== HBEGF Proheparin-binding EGF-like growth factor in Homo sapiens [Q99075] ==

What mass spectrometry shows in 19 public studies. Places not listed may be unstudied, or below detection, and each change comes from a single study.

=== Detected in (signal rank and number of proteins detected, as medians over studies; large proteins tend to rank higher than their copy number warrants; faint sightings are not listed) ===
- microglia — no. 3200 of 7200 (1 study)
- Ewing sarcoma cells — no. 3700 of 7300 (1 study)
- 22Rv1 cells — no. 4100 of 7300 (1 study)
- T-ALL cells — no. 4500 of 7500 (1 study)
- LM2 cells — no. 4400 of 7100 (1 study)
- SK-MEL-147 cells — no. 4700 of 8000 (1 study)
- HT-1080 cells — no. 5800 of 8900 (1 study)

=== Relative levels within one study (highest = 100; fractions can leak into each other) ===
- Kasumi-9 cells 100, P30-OHKUBO cells 75, KARPAS-45 cells 62, MN-60 cells 54, down to REH cells 10
- fractions of MDA-MB-231 cells: blebbisomes 100, small extracellular vesicles 67, motile vesicles 49, large extracellular vesicles 37

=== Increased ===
- normal human epidermal keratinocytes cultured from neonatal foreskin | Q-VD-OPh vs DMSO vehicle | quantified only in Q-VD-OPh (n=3)
- human HMC3 microglial cells | narciclasine (24 h) vs DMSO | 3.4-fold (n=3)
- human HT-1080 fibrosarcoma cells | elesclomol with CuCl2 vs vehicle (DMSO) | 1.5-fold (n=3)
- human Huh7 hepatoma cells | 10 mM FAC vs untreated | quantified only in 10 mM FAC (n=4)
- human induced pluripotent stem cells differentiated into keratinocytes in culture | day 17 of differentiation vs day 0 | quantified only in Day 17 (n=5)
- human iPSC-derived (KOLF2.1J) neurons differentiated for 21 days | H1N1 (MOI 5, 48 h) vs mock infection | 1.9-fold (n=3)
- primary human kidney proximal tubular epithelial cells (hTECs) expanded in culture | TGF-β for 48 h (samples labelled tgfb_1ug) vs untreated | 1.3-fold (n=3)
- human MDA-MB-231 breast cancer cells | WEHI-092 (10 µM, 24 h) vs DMSO | 1.7-fold (n=5)
- human MDA-MB-231 breast cancer cells | WEHI-092 (24 h) vs DMSO | 1.7-fold (n=5)
- human SU-DHL-6 diffuse large B cell lymphoma cells | EZH2 inhibitor vs DMSO | 1.9-fold (n=4)
- human SU-DHL-6 diffuse large B cell lymphoma cells | DOT1L inhibitor plus EZH2 inhibitor vs DMSO | 1.6-fold (n=4)

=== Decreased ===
- human ALL-SIL T-cell acute lymphoblastic leukemia cells | triciribine (6 h) vs DMSO (6 h) | 1.4-fold (n=4)
- proliferative early-passage human IMR90 lung fibroblasts | DMAG-17 (3 days) vs untreated | quantified only in untreated (n=3)
- human OCI-Ly7 diffuse large B cell lymphoma cells | EZH2 inhibitor vs DMSO | 2.4-fold (n=4)